Title: Lipids in colonic mucosa of conventional C57BL/6J mice

Colonic mucosal scrapings from unstressed adult male conventional C57BL/6J mice were analysed by untargeted reversed-phase LC-MS in positive ion mode, targeting later-eluting, more hydrophobic molecules. These include phospholipids, sphingolipids, sterols and acylcarnitines.

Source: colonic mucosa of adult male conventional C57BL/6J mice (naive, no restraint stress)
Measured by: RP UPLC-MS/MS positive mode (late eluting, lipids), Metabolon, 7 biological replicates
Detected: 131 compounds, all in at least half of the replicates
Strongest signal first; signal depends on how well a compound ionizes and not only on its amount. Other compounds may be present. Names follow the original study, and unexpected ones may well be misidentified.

LPC 16:0
LPC 18:0
PC 16:0/18:1
PC 16:0/18:2
LPC 18:1
PC 16:0/20:4
PC 18:0/18:2 (tentative)
LPE 18:0
PC 16:0/16:1 (tentative)
PC 16:0/20:3 (tentative)
SM 34:1;O2
PC 18:1/18:2 (tentative)
PC 18:0/20:4
LPE P-16:0 (tentative)
PC 18:0/18:1
LPE 18:1
LPE P-18:1 (tentative)
PC 18:2/18:2
Cer 18:1;O2/16:0
PE P-16:0/20:4 (tentative)
PE P-16:0/18:1 (tentative)
LPC 18:2
LPE 16:0
PC 18:1_18:1
LPC 16:1 (tentative)
PS 18:0_18:1
LPE P-18:0 (tentative)
PC P-16:0/18:1 (tentative)
PE P-18:1/18:1 (tentative)
LPC P-16:0 (tentative)
PC 16:0/22:6
PC P-16:0/20:4 (tentative)
PC 16:0/16:0
PE P-18:0/20:4 (tentative)
PC 14:0/16:0
PC P-16:0/18:2 (tentative)
Cholesterol
PE 18:0/20:4
PC 18:2/20:4 (tentative)
PE 18:0/18:1
PE P-18:0/18:1
SM 18:0;O2/16:0 (tentative)
PE P-16:0/18:2 (tentative)
PE 18:0/18:2 (tentative)
PS 18:0_18:2
PI 18:0/20:4
LPE 18:2 (tentative)
PE 18:1/20:4 (tentative)
alpha-Tocopherol
PE 16:0/18:1
PE 18:1_18:1
PC 14:0/20:4 (tentative)
PC P-16:0/16:1 (tentative)
PC 18:1/22:6 (tentative)
PE 18:1/18:2 (tentative)
PE 16:0/20:4 (tentative)
PC 18:0/22:6
Cer 18:0;O2/16:0
PC P-16:0/16:0 (tentative)
SM 33:1;O2 (tentative)
PC 16:0/18:0
LPC 20:4 (tentative)
LPC 24:0
PG 16:0_18:1
SM 18:1;O2/16:0;O (tentative)
PS 18:0/20:4
PI 16:0/20:4 (tentative)
CAR 16:0
Cer 18:0;O3/16:0
SM 32:1;O2 (tentative)
CAR 18:0
Cer 18:2;O2/16:0 (tentative)
SM 34:2;O2 (tentative)
PS 16:0_18:1
PC 18:2/18:3 (tentative)
PE 16:0/22:6 (tentative)
Oleoyl ethanolamide
PC 16:1/18:3 (tentative)
SM 18:1;O2/18:0
Cer 17:1;O2/16:0 (tentative)
Cer 18:1;O2/16:0;OH
PI 16:0/18:1 (tentative)
LPE 20:4 (tentative)
SM 35:1;O2
LPC 18:3 (tentative)
Cer 18:1;O2/14:0 or Cer 16:1;O2/16:0 (tentative)
CAR 18:1
PE 18:0/22:6 (tentative)
PE 18:2/20:4 (tentative)
Cholest-4-en-3-one
Sphingosine
PE 18:1/22:6 (tentative)
DG 18:2_18:2 (tentative)
Sphinganine
Phytosphingosine
CAR 20:0 (tentative)
SM 38:1;O2 (tentative)
SM 42:2;O2 (tentative)
Cer 20:1;O2/20:0 (tentative)
Desmosterol
Cer 18:1;O2/18:0 (tentative)
CAR 18:2 (tentative)
Cer 18:1;O2/17:0 (tentative)	seen in 6 of 7
CAR 16:0;OH
SM 36:0;O2 (tentative)
CAR 14:0	seen in 6 of 7
HexCer 18:1;O2/16:0
Palmitoylcholine
CAR 22:1 (tentative)
Retinol
Oleoylcholine
CAR 20:4
CAR 17:0 (tentative)
CAR 18:1;OH
CAR 20:3 (tentative)	seen in 6 of 7
SM 42:3;O2 (tentative)	seen in 6 of 7
SM 18:1;O2/22:0 (tentative)	seen in 6 of 7
SM 18:0;O2/14:0 (tentative)
CAR 10:0;OH	seen in 5 of 7
CAR 16:1 (tentative)	seen in 6 of 7
PE 16:0/16:0 (tentative)
Linoleoylcholine (tentative)
N-Oleoyl alanine	seen in 5 of 7
Cer t18:0/18:0 (tentative)	seen in 5 of 7
CAR 22:0 (tentative)	seen in 5 of 7
Bilirubin	seen in 6 of 7
CAR 14:1 (tentative)	seen in 4 of 7
CAR 24:0 (tentative)	seen in 4 of 7
Heme	seen in 6 of 7
3-Ketosphinganine	seen in 6 of 7
Campesterol	seen in 4 of 7

Phosphatidylcholines and lysophosphatidylcholines with palmitate, stearate, oleate and linoleate chains dominate, as expected for cell membranes. Plasmalogen ethanolamine species are also prominent. The dietary vitamin alpha-tocopherol is detected, likely from chow.